## Homo sapiens RBMXL2 RNA-binding motif protein, X-linked-like-2 [O75526]

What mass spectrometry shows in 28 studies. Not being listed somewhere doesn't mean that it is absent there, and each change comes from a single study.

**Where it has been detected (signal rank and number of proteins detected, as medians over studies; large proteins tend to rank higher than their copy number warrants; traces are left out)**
• endometrium  #340 of 4000 (1 study)
• OCI cells  #420 of 2900 (1 study)
• decidua  #410 of 1900 (1 study)
• testis  #590 of 3900 (2 studies, 160 to 1000)
• melanoma  #800 of 4800 (1 study)
• 786-O cells  #470 of 1600 (1 study)
• Caki-1 cells  #560 of 2200 (1 study)
• HFFF-TERT fibroblasts (Homo sapiens with human cytomegalovirus)  #960 of 5800 (1 study)
• prostate  #660 of 2500 (1 study)
• KCNR cells  #1200 of 8700 (1 study)
• seminal vesicle  #570 of 1800 (1 study)
• C-33 A cells  #490 of 1400 (1 study)
• chorionic villi  #530 of 1500 (1 study)
• B-ALL cells  #600 of 1800 (1 study)
• MAST109 cells  #1300 of 8700 (1 study)
• ovary  #690 of 2300 (1 study)
• tonsil  #700 of 2200 (1 study)
• SEM cells  #1300 of 8100 (1 study)
• Mast97 cells  #1400 of 8700 (1 study)
• SiHa cells  #600 of 1400 (1 study)
• anus  #840 of 2600 (1 study)
• placenta  #870 of 2500 (1 study)
• medulla oblongata  #960 of 2900 (1 study)
• adrenal gland  #1200 of 3600 (1 study)
• aortic smooth muscle cells  #1500 of 5300 (1 study)
• PSN1 cells  #2000 of 8900 (1 study)
• OCI-AML2 cells  #1500 of 4400 (1 study)
• occipital cortex  #1500 of 3800 (1 study)
• neuroepithelial stem cells  #1500 of 3200 (1 study)
• fibroblasts (Homo sapiens with human cytomegalovirus)  #2100 of 6600 (1 study)
• ACH-3P cells  #1400 of 2600 (1 study)
• parietal cortex  #1800 of 3700 (1 study)
• cortical plate  #1600 of 2600 (1 study)
• skeletal muscle  #2600 of 5100 (1 study)
• prostate cancer cells  #4200 of 9600 (1 study)
• sperm  #3800 of 6300 (2 studies, 2500 to 5100)
• trophectoderm-like cells  #4600 of 8600 (1 study)
• LP-1 cells  #5500 of 8100 (1 study)

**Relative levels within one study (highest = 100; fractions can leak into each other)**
• bone cancer cell lines 100, autonomic ganglia cancer cell lines 87, endometrium cancer cell lines 73, upper aerodigestive tract cancer cell lines 71, down to pleura cancer cell lines 36

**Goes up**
• 90 days of differentiation vs undifferentiated stem cells [human neocortex-derived neuroepithelial stem cell cultures]: 4.1× (n=3)
• Sertoli cell only syndrome vs obstructive azoospermia with normal spermatogenesis [formalin-fixed paraffin-embedded testis biopsies from men with azoospermia]: 1.9× (n=9)

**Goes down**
• passage 0 vs day 17 of differentiation [human induced pluripotent stem cells differentiated into keratinocytes in culture]: 1.6× (n=5)

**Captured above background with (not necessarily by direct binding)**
• AKAP2 pull-down vs empty vector pull-down [Strep-Tactin pull-downs from human HEK293T cells]: quantified only in AKAP2 bait (n=3)